## Proteins co-purifying with Pwp2-GFP versus free GFP from baker's yeast cells

Pwp2-GFP and free GFP were each isolated on GFP-Trap beads from lysates of Saccharomyces cerevisiae grown on lactate. These cells carried an empty vector and did not express the import-blocking reporter. Pwp2 is a WD-repeat protein of the UTP-B subcomplex, a core module of the small-subunit processome (90S pre-ribosome) that assembles on pre-rRNA in the nucleolus.

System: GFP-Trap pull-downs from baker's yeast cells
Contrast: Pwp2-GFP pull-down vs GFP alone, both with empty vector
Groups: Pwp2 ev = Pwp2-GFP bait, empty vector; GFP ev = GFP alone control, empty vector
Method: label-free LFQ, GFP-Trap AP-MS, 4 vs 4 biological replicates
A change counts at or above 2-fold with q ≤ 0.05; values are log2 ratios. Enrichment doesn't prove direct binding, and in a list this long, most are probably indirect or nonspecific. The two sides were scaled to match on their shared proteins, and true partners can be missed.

Of 976 proteins compared, 152 were enriched.

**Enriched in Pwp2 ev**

| gene | accession | protein | log2 fold change | same direction in |
| --- | --- | --- | --- | --- |
| BMS1 | Q08965 | Ribosome biogenesis protein BMS1 | +7.6 | 4/4 |
| SOF1 | P33750 | Protein SOF1 | +7.2 | 4/4 |
| SHM1 | P37292 | Serine hydroxymethyltransferase, mitochondrial | +7.0 | 4/4 |
| UTP22 | P53254 | U3 small nucleolar RNA-associated protein 22 | +6.5 | 4/4 |
| NAN1 | Q02931 | NET1-associated nuclear protein 1 | +6.3 | 4/4 |
| KRE33 | P53914 | RNA cytidine acetyltransferase | +5.9 | 4/4 |
| MPP10 | P47083 | U3 small nucleolar RNA-associated protein MPP10 | +5.4 | 4/4 |
| NOP14 | Q99207 | Nucleolar complex protein 14 | +5.4 | 4/4 |
| UTP7 | P40055 | U3 small nucleolar RNA-associated protein 7 | +5.3 | 4/4 |
| PNO1 | Q99216 | Pre-rRNA-processing protein PNO1 | +5.2 | 4/4 |
| RRP5 | Q05022 | rRNA biogenesis protein RRP5 | +5.2 | 4/4 |
| IMP3 | P32899 | U3 small nucleolar ribonucleoprotein protein IMP3 | +5.1 | 4/4 |
| BFR2 | Q06631 | Protein BFR2 | +5.0 | 4/4 |
| FCF2 | Q12035 | rRNA-processing protein FCF2 | +4.8 | 4/4 |
| MGR1 | P25573 | Mitochondrial inner membrane i-AAA protease supercomplex subunit MGR1 | +4.4 | 4/4 |
| RRP12 | Q12754 | Ribosomal RNA-processing protein 12 | +4.3 | 4/4 |
| HCA4 | P20448 | ATP-dependent RNA helicase HCA4 | +4.2 | 4/4 |
| SAS10 | Q12136 | Something about silencing protein 10 | +4.1 | 4/4 |
| BUD21 | Q08492 | U3 small nucleolar RNA-associated protein 16 | +3.7 | 4/4 |
| ARO1 | P08566 | Pentafunctional AROM polypeptide | +3.6 | 4/4 |
| CDC48 | P25694 | Cell division control protein 48 | +2.9 | 4/4 |
| LST8 | P41318 | Target of rapamycin complex subunit LST8 | +2.8 | 4/4 |
| MDJ1 | P35191 | DnaJ homolog 1, mitochondrial | +2.4 | 4/4 |
| HHT1 | P61830 | Histone H3 | +2.1 | 4/4 |
| MNN1 | P39106 | Alpha-1,3-mannosyltransferase MNN1 | +2.1 | 4/4 |
| NOP4 | P37838 | Nucleolar protein 4 | +2.1 | 4/4 |
| UTP14 | Q04500 | U3 small nucleolar RNA-associated protein 14 | +2.1 | 4/4 |
| GPT2 | P36148 | Glycerol-3-phosphate O-acyltransferase 2 | +2.0 | 4/4 |
| HHF1 | P02309 | Histone H4 | +2.0 | 4/4 |
| RIM1 | P32445 | Single-stranded DNA-binding protein RIM1, mitochondrial | +2.0 | 4/4 |
| RPS31 | P05759 | Ubiquitin-ribosomal protein eS31 fusion protein | +2.0 | 4/4 |
| HTB2/HTB1 | P02294 | Histone H2B.2 | +1.9 | 4/4 |
| NPR1 | P22211 | Nitrogen permease reactivator protein | +1.9 | 4/4 |
| HTA2/HTA1 | P04912 | Histone H2A.2 | +1.9 | 4/4 |
| SSA4 | P22202 | Heat shock protein SSA4 | +1.9 | 4/4 |
| CAT8 | P39113 | Regulatory protein CAT8 | +1.8 | 4/4 |
| EFG1 | Q3E705 | rRNA-processing protein EFG1 | +1.8 | 4/4 |
| MAK21 | Q12176 | Ribosome biogenesis protein MAK21 | +1.8 | 4/4 |
| NOP12 | Q08208 | Nucleolar protein 12 | +1.8 | 4/4 |
| BEM1 | P29366 | Bud emergence protein 1 | +1.8 | 4/4 |
| MAK5 | P38112 | ATP-dependent RNA helicase MAK5 | +1.7 | 4/4 |
| LAT1 | P12695 | Dihydrolipoyllysine-residue acetyltransferase component of pyruvate dehydrogenase complex, mitochondrial | +1.7 | 4/4 |
| PKH2 | Q12236 | Serine/threonine-protein kinase PKH2 | +1.7 | 4/4 |
| BUD22 | Q04347 | Bud site selection protein 22 | +1.7 | 4/4 |
| PRP43 | P53131 | Pre-mRNA-splicing factor ATP-dependent RNA helicase PRP43 | +1.6 | 4/4 |
| KTR3 | P38130 | Probable mannosyltransferase KTR3 | +1.6 | 4/4 |
| CHS2 | P14180 | Chitin synthase 2 | +1.5 | 4/4 |
| HMG1 | P12683 | 3-hydroxy-3-methylglutaryl-coenzyme A reductase 1 | +1.4 | 4/4 |
| MNP1 | P53163 | Large ribosomal subunit protein bL12m | +1.3 | 4/4 |
| SEH1 | P53011 | Nucleoporin SEH1 | +1.2 | 4/4 |
| YRF1-6/YRF1-7/YRF1-3/… | P53819 | Y' element ATP-dependent helicase protein 1 copy 6 | +1.2 | 4/4 |
| MSC3 | Q05812 | Meiotic sister-chromatid recombination protein 3 | +1.2 | 4/4 |
| MYO2 | P19524 | Myosin-2 | +1.2 | 4/4 |
| AIM24 | P47127 | Altered inheritance of mitochondria protein 24, mitochondrial | +1.2 | 4/4 |
| TIF4631 | P39935 | Eukaryotic initiation factor 4F subunit p150 | +1.2 | 4/4 |
| ALK1 | P43633 | Serine/threonine-protein kinase Haspin homolog ALK1 | +1.2 | 4/4 |
| RRP9 | Q06506 | Ribosomal RNA-processing protein 9 | +1.2 | 4/4 |
| NOB1 | Q08444 | 20S-pre-rRNA D-site endonuclease NOB1 | +1.2 | 4/4 |
| IRA2 | P19158 | Inhibitory regulator protein IRA2 | +1.2 | 4/4 |
| SEA4 | P38164 | SEH-associated protein 4 | +1.2 | 4/4 |
| MKK2 | P32491 | MAP kinase kinase MKK2/SSP33 | +1.2 | 4/4 |
| ICL1 | P28240 | Isocitrate lyase | +1.1 | 4/4 |
| HAS1 | Q03532 | ATP-dependent RNA helicase HAS1 | +1.1 | 4/4 |
| NOP13 | P53883 | Nucleolar protein 13 | +1.1 | 4/4 |
| SHP1 | P34223 | UBX domain-containing protein 1 | +1.1 | 4/4 |
| IML1 | P47170 | Vacuolar membrane-associated protein IML1 | +1.1 | 4/4 |
| MPT5 | P39016 | Suppressor protein MPT5 | +1.1 | 4/4 |
| HLJ1 | P48353 | Protein HLJ1 | +1.1 | 4/4 |
| DED1 | P06634 | ATP-dependent RNA helicase DED1 | +1.1 | 4/4 |
| FMP10 | P40098 | Uncharacterized mitochondrial membrane protein FMP10 | +1.1 | 4/4 |
| YME2 | P32843 | Mitochondrial escape protein 2 | +1.1 | 4/4 |
| NAM7 | P30771 | ATP-dependent helicase NAM7 | +1.1 | 4/4 |
| YMR295C | Q03559 | Uncharacterized protein YMR295C | +1.1 | 4/4 |
| CCT8 | P47079 | T-complex protein 1 subunit theta | +1.1 | 4/4 |
| SLC1 | P33333 | 1-acyl-sn-glycerol-3-phosphate acyltransferase | +1.1 | 4/4 |
| SMC2 | P38989 | Structural maintenance of chromosomes protein 2 | +1.0 | 4/4 |
| ROD1 | Q02805 | Protein ROD1 | +1.0 | 4/4 |
| EPS1 | P40557 | ER-retained PMA1-suppressing protein 1 | +1.0 | 4/4 |
| MSS116 | P15424 | ATP-dependent RNA helicase MSS116, mitochondrial | +1.0 | 4/4 |
| PDA1 | P16387 | Pyruvate dehydrogenase E1 component subunit alpha, mitochondrial | +1.0 | 4/4 |
| EBP2 | P36049 | rRNA-processing protein EBP2 | +1.0 | 4/4 |
| RPT6 | Q01939 | 26S proteasome regulatory subunit 8 homolog | +1.0 | 4/4 |
| UTP23 | Q12339 | rRNA-processing protein UTP23 | +1.0 | 4/4 |
| OMS1 | Q06668 | Methyltransferase OMS1, mitochondrial | +1.0 | 4/4 |
| CPR6 | P53691 | Peptidyl-prolyl cis-trans isomerase CPR6 | +1.0 | 4/4 |
| MRPL11 | P36521 | Large ribosomal subunit protein uL10m | +1.0 | 4/4 |

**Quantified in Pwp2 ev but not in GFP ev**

| gene | accession | description | replicates detected |
| --- | --- | --- | --- |
| PWP2 | P25635 | Periodic tryptophan protein 2 | 4/4 |
| UTP21 | Q06078 | U3 small nucleolar RNA-associated protein 21 | 4/4 |
| DIP2 | Q12220 | U3 small nucleolar RNA-associated protein 12 | 4/4 |
| UTP6 | Q02354 | U3 small nucleolar RNA-associated protein 6 | 4/4 |
| UTP13 | Q05946 | U3 small nucleolar RNA-associated protein 13 | 4/4 |
| UTP18 | P40362 | U3 small nucleolar RNA-associated protein 18 | 4/4 |
| UTP10 | P42945 | U3 small nucleolar RNA-associated protein 10 | 4/4 |
| UTP30 | P36144 | Ribosome biogenesis protein UTP30 | 4/4 |
| UTP15 | Q04305 | U3 small nucleolar RNA-associated protein 15 | 4/4 |
| UTP11 | P34247 | U3 small nucleolar RNA-associated protein 11 | 4/4 |
| IMP4 | P53941 | U3 small nucleolar ribonucleoprotein protein IMP4 | 4/4 |
| UTP5 | Q04177 | U3 small nucleolar RNA-associated protein 5 | 4/4 |
| NOC4 | Q06512 | Nucleolar complex protein 4 | 4/4 |
| UTP9 | P38882 | U3 small nucleolar RNA-associated protein 9 | 4/4 |
| UTP8 | P53276 | U3 small nucleolar RNA-associated protein 8 | 4/4 |
| RMD1 | Q03441 | Sporulation protein RMD1 | 4/4 |
| UTP4 | Q06679 | U3 small nucleolar RNA-associated protein 4 | 4/4 |
| ENP1 | P38333 | Essential nuclear protein 1 | 4/4 |
| RCL1 | Q08096 | rRNA processing protein RCL1 | 4/4 |
| ENP2 | P48234 | Ribosome biogenesis protein ENP2 | 4/4 |
| TOR1 | P35169 | Serine/threonine-protein kinase TOR1 | 4/4 |
| ROK1 | P45818 | ATP-dependent RNA helicase ROK1 | 4/4 |
| EMG1 | Q06287 | Ribosomal RNA small subunit methyltransferase NEP1 | 4/4 |
| KRR1 | P25586 | KRR1 small subunit processome component | 4/4 |
| FCF1 | Q05498 | rRNA-processing protein FCF1 | 4/4 |
| RMD8 | P43620 | Sporulation protein RMD8 | 4/4 |
| RRP7 | P25368 | Ribosomal RNA-processing protein 7 | 4/4 |
| UTP20 | P35194 | U3 small nucleolar RNA-associated protein 20 | 4/4 |
| RRT14 | P40470 | Regulator of rDNA transcription protein 14 | 4/4 |
| SNX4 | P47057 | Sorting nexin-4 | 4/4 |
| MGM101 | P32787 | Mitochondrial genome maintenance protein MGM101 | 4/4 |
| NCE102 | Q12207 | Non-classical export protein 2 | 4/4 |
| DEP1 | P31385 | Transcriptional regulatory protein DEP1 | 4/4 |
| LCP5 | P40079 | U3 small nucleolar ribonucleoprotein protein LCP5 | 4/4 |
| CMD1 | P06787 | Calmodulin | 4/4 |
| MGR3 | Q04472 | Mitochondrial inner membrane i-AAA protease supercomplex subunit MGR3 | 4/4 |
| FAF1 | P40546 | Protein FAF1 | 4/4 |
| HTZ1 | Q12692 | Histone H2A.Z | 4/4 |
| IFA38 | P38286 | Very-long-chain 3-oxoacyl-CoA reductase | 4/4 |
| YGR210C | P42942 | Uncharacterized GTP-binding protein YGR210C | 4/4 |
| TPO3 | Q06451 | Polyamine transporter 3 | 4/4 |
| POX1 | P13711 | Acyl-coenzyme A oxidase | 4/4 |
| PUP2 | P32379 | Proteasome subunit alpha type-5 | 4/4 |
| MYO5 | Q04439 | Myosin-5 | 4/4 |
| MRPL17 | P36528 | Large ribosomal subunit protein mL46 | 4/4 |
| CTP1 | P38152 | Tricarboxylate transport protein | 4/4 |
| SHY1 | P53266 | Cytochrome oxidase assembly protein SHY1 | 4/4 |
| RPL37B | P51402 | Large ribosomal subunit protein eL37B | 4/4 |
| AIM36 | Q03798 | Altered inheritance of mitochondria protein 36, mitochondrial | 4/4 |
| ERB1 | Q04660 | Ribosome biogenesis protein ERB1 | 4/4 |
| TIM21 | P53220 | Mitochondrial import inner membrane translocase subunit TIM21 | 4/4 |
| LAM5 | P43560 | Membrane-anchored lipid-binding protein LAM5 | 4/4 |
| XDJ1 | P39102 | DnaJ protein homolog XDJ1 | 4/4 |
| ERV25 | P54837 | Endoplasmic reticulum vesicle protein 25 | 4/4 |
| TCO89 | Q08921 | Target of rapamycin complex 1 subunit TCO89 | 4/4 |
| PGC1 | Q08959 | Phosphatidylglycerol phospholipase C | 4/4 |
| RTT101 | P47050 | Cullin-8 | 4/4 |
| ESF2 | P53743 | Pre-rRNA-processing protein ESF2 | 4/4 |
| MDL1 | P33310 | ATP-dependent permease MDL1, mitochondrial | 4/4 |
| MMS1 | Q06211 | E3 ubiquitin-protein ligase linker protein MMS1 | 4/4 |
| SEN1 | Q00416 | Helicase SEN1 | 4/4 |
| FAR8 | Q05040 | Factor arrest protein 8 | 4/4 |
| NUP116 | Q02630 | Nucleoporin NUP116/NSP116 | 4/4 |
| YEL043W | P32618 | Uncharacterized protein YEL043W | 4/4 |
| RPB5 | P20434 | DNA-directed RNA polymerases I, II, and III subunit RPABC1 | 4/4 |
| YCR043C | P25361 | Uncharacterized protein YCR043C | 4/4 |

Pwp2 co-purifies with its UTP-B partners Utp21, Utp18, Utp13, Dip2/Utp12 and Utp6. It also brings down many other small-subunit processome components, including Mpp10, Imp3, Imp4, Bms1, Kre33, Nop14 and Utp22, indicating that a large part of the 90S particle was captured. A few mitochondrial proteins such as Shm1 and Mgr1 are also enriched.